ADAM28 – Disintegrin and metalloproteinase domain-containing protein 28 in Homo sapiens

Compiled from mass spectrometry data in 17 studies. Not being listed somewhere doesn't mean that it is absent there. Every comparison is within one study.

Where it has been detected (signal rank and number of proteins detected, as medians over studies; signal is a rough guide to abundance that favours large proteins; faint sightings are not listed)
* iPSC-derived microglia	no. 2200 of 6700 (2 studies, 1800 to 2700)
* iPSC-derived macrophages	no. 2700 of 9100 (1 study)
* JJN-3 cells	no. 3000 of 8400 (1 study)
* microglia	no. 3500 of 7200 (1 study)
* macrophages	no. 2600 of 3900 (1 study)
* nasal epithelium ALI culture (Homo sapiens with Severe acute respiratory syndrome coronavirus 2)	no. 3000 of 4300 (1 study)
* MM.1S cells	no. 4500 of 8300 (1 study)
* hESC-derived organoids	no. 5000 of 7200 (1 study)
* cultured cancer cells	no. 5800 of 8300 (1 study)

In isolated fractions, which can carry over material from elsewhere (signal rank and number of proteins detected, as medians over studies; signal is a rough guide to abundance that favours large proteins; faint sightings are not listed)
* plasma cells, cell surface	no. 550 of 3500 (1 study)

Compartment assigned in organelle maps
* mitochondrion (UniProt gives cell membrane and secreted)	NCI-H1975 cells

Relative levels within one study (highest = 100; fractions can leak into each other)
* esophagus cancer cell lines 100, urinary tract cancer cells 88, autonomic ganglia cancer cell lines 72, soft tissue cancer cell lines 72, down to bone cancer cell lines 52

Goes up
* nsp15 H235A EndoU mutant vs wild-type SARS-CoV-2 (72 h) [human stem cell-derived lung alveolar type II epithelial cells]: 4.3x (n=3)
* nsp15 K290A EndoU mutant vs wild-type SARS-CoV-2 (72 h) [human stem cell-derived lung alveolar type II epithelial cells]: 6.1x (n=3)
* neoplastic parenchyma vs histologically healthy acinar parenchyma [microdissected parenchymal regions of pancreas from pancreatic ductal adenocarcinoma patients]: 3.1x (n=9)
* 500 nM brequinar (7 days) vs DMSO [human PaTu-8902 pancreatic cancer cells]: 3.3x (n=3)
* 5 uM brequinar (7 days) vs DMSO [human PaTu-8902 pancreatic cancer cells]: 2.5x (n=3)

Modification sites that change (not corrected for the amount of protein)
* Y735 phosphotyrosine (Q9UKQ2): ETC-159 (56 h) vs vehicle [orthotopic xenograft tumours of human HPAF-II pancreatic cancer cells in NSG mice]: 2.3x higher (n=5)